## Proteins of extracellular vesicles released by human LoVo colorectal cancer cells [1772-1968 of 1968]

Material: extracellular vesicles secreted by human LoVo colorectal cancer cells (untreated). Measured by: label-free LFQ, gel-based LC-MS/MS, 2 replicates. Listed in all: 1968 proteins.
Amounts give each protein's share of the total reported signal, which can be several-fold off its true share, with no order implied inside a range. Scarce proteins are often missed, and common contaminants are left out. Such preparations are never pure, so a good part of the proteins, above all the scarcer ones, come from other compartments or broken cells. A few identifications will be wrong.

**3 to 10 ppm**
gene name	annotated in
AACS	cytoplasm and cytosol
ABCC1	cell membrane and basolateral cell membrane
ABHD10	mitochondrion
ACIN1	nucleus and nucleoplasm
ACSL1	mitochondrion and peroxisome
ADO	
AHCYL2	cytoplasm and microsome
ANO6	cell membrane
AP1G2	Golgi and cytoplasmic vesicle membrane
AP1S1	Golgi and cytoplasmic vesicle membrane
AP3D1	cytoplasm and Golgi
AP3M1	Golgi and cytoplasmic vesicle membrane
ARHGEF7/ARHGEF6	cell junction and focal adhesion
ARRDC3	cytoplasm and cell membrane
ASAH1	lysosome and secreted
ASL	
ATG5	cytoplasm and preautophagosomal structure membrane
B4GAT1	Golgi
BMP2	secreted
C12orf57	cytoplasm
CALCOCO1	cytoplasm and nucleus
CAMK2D	cell membrane and sarcolemma
CANT1	endoplasmic reticulum and Golgi
CCDC86	nucleus and chromosome
CCNB1	cytoplasm and nucleus
CCNK	nucleus
CCNYL1	cell membrane
CDK11B/CDK11A	cytoplasm and nucleus
CDK5RAP3	endoplasmic reticulum and cytoplasm
CLN5	lysosome and membrane
COG5	cytoplasm and cytosol
CPSF2	nucleus
CPSF7	nucleus and cytoplasm
CRIM1	secreted and cell membrane
CTNNAL1	cytoplasm and cytoskeleton
CTNNBL1	nucleus and cytoplasm
CYP51A1	endoplasmic reticulum and microsome membrane
DDI2	cytoplasm and cytosol
DNAJC10	endoplasmic reticulum
DNAJC2	nucleus and cytoplasm
DOCK7	cell projection and axon
DPM3	endoplasmic reticulum
DYNC1LI2	cytoplasm and cytoskeleton
EIF2B3	cytoplasm and cytosol
ELAC2	mitochondrion and nucleus
ENAH/EVL	cytoplasm and cytoskeleton
ENOPH1	cytoplasm and nucleus
ENPP4	cell membrane
EPS15L1	cell membrane and nucleus
ESYT2	cell membrane and endoplasmic reticulum
EXOSC2	cytoplasm and nucleus
EXOSC9	cytoplasm and nucleus
EXT1/EXTL1	Golgi and endoplasmic reticulum
FAF1	nucleus
FAM91A1/LINC00869	Golgi and cytoplasmic vesicle
FAM98A	
FBLN5	secreted and extracellular space
FDFT1	endoplasmic reticulum
GAK	cytoplasm and perinuclear region
GALK1	
GALM	cytoplasm
GALNT10/GALNTL6	Golgi
GAPVD1	membrane and endosome
GATAD2A	nucleus and chromosome
GCNT1	Golgi
GMPPA	cytoplasm
GOLGB1	Golgi
GORASP2	Golgi and endoplasmic reticulum
GPRC5C	cell membrane and cytoplasmic vesicle membrane
HNRNPLL	
HPSE	lysosome and secreted
IFRD1	
IGF2BP3	nucleus and cytoplasm
ILK	cell junction and focal adhesion
INF2	cytoplasm and perinuclear region
INTS1	nucleus
ISOC1	
KIFBP	cytoplasm and cytoskeleton
KIRREL1	cell membrane
KLHDC4	
KPNA1	cytoplasm and nucleus
LAS1L	nucleus and nucleolus
LEO1	nucleus
LNPEP	cell membrane and secreted
LRP10	membrane and coated pit
LRPPRC	mitochondrion and nucleus
MAN2B2	secreted
MANBA	lysosome
MBNL1/MBNL3	nucleus and cytoplasm
MDC1	nucleus and chromosome
MPZL2	membrane
MVK	cytoplasm and peroxisome
NADSYN1	
NMD3	cytoplasm and nucleus
NOL6	nucleus and nucleolus
NSDHL	endoplasmic reticulum and lipid droplet
NSFL1C	nucleus and Golgi
NTN4	secreted and extracellular space
NUP107	nucleus and nuclear pore complex
NUP50	nucleus and nuclear pore complex
NUP54	nucleus and nuclear pore complex
OAS3	cytoplasm and nucleus
OASL	nucleus and nucleolus
OGA	nucleus and cytoplasm
OGFOD1	cytoplasm and nucleus
OPLAH	cytoplasm and cytosol
PAPOLA/PAPOLB	cytoplasm and nucleus
PAPSS2	
PCK1	cytoplasm and cytosol
PDIA5	endoplasmic reticulum
PI4KA/PI4KAP2/PI4KAP1	cytoplasm and cell membrane
PIP4K2C	endoplasmic reticulum and cytoplasm
PLCD3	membrane and cytoplasm
PLK1	nucleus and chromosome
PNN	nucleus and cell junction
POLD1	nucleus
POLR1B	nucleus and nucleolus
POLR3B	nucleus and cytoplasm
POR	endoplasmic reticulum
PPP2R5D	cytoplasm and nucleus
PPP3R1	cytoplasm and cytosol
PPP4R3A	cytoplasm and cytoskeleton
PPP6R1	cytoplasm
PREPL	cytoplasm and cytosol
PRKAA1/PRKAA2	cytoplasm and nucleus
PRKAG1/PRKAG2	
PRPSAP2	
PSME4	cytoplasm and cytosol
PTK2	cell junction and focal adhesion
QTRT1	cytoplasm and mitochondrion
QTRT2	cytoplasm and mitochondrion
RAB3GAP2	cytoplasm and endoplasmic reticulum
RABAC1	cell membrane and cytoplasm
RAD21/RAD21L1	nucleus and chromosome
RANBP3	cytoplasm and nucleus
RBM39	nucleus
RBM47	nucleus and cytoplasm
REPIN1	nucleus and cytoplasm
ROCK2	cytoplasm and cell membrane
RPL26L1	
RPN1	endoplasmic reticulum and melanosome
RPS6KA1	nucleus and cytoplasm
RRAGA/RRAGB	cytoplasm and nucleus
RRP12	nucleus and nucleolus
SEC24B	cytoplasmic vesicle and copii-coated vesicle membrane
SH2D4A	cytoplasm
SHOC2	cytoplasm and nucleus
SLC30A1	cell membrane and basolateral cell membrane
SMARCA4/SMARCA2	nucleus
SMARCD2/SMARCD3	nucleus
SNAP29	cytoplasm and Golgi
SRP19	cytoplasm and nucleus
SRP9	cytoplasm
STK10	cell membrane
STRN3	cytoplasm and membrane
SYAP1	cytoplasm and perinuclear region
SYMPK	cytoplasm and cytoskeleton
SYT2	cytoplasmic vesicle and secretory vesicle
TAOK1	cytoplasm
TEP1	nucleus and chromosome
TMEM132A	Golgi and endoplasmic reticulum
TNS4	cell junction and focal adhesion
TOR4A	membrane
TRNT1	mitochondrion and cytoplasm
TSR1	nucleus and nucleolus
TTC27	
UFL1	endoplasmic reticulum and cytoplasm
UNC5B	cell membrane and membrane raft
UPF2	cytoplasm and perinuclear region
UTRN	postsynaptic cell membrane and cytoplasm
VPS16	late endosome membrane and lysosome
WNK1/WNK4	cytoplasm and nucleus
XPO6	nucleus and cytoplasm
YLPM1	nucleus
ZW10	cytoplasm and endoplasmic reticulum

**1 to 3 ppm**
gene name	annotated in
CACHD1	membrane
DLG4	cell membrane and postsynaptic density
EDC3	cytoplasm and p-body
EXOSC3	cytoplasm and nucleus
FANCI	nucleus and cytoplasm
FKBP15	cytoplasm and cell projection
GTF3C3	nucleus
IGF2BP2	nucleus and cytoplasm
LAT2	cell membrane
MECP2	nucleus
MFSD6	membrane
NOC3L	nucleus and nucleolus
PDS5B	nucleus
POLR1G	nucleus and nucleolus
RIF1	nucleus and chromosome
SRSF5	nucleus

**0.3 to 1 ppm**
gene name	annotated in
GIGYF2	
MPHOSPH8	nucleus and chromosome
NIPBL	nucleus and chromosome
PIK3C3	midbody and late endosome
PLXNC1	membrane
TMF1	cytoplasm and nucleus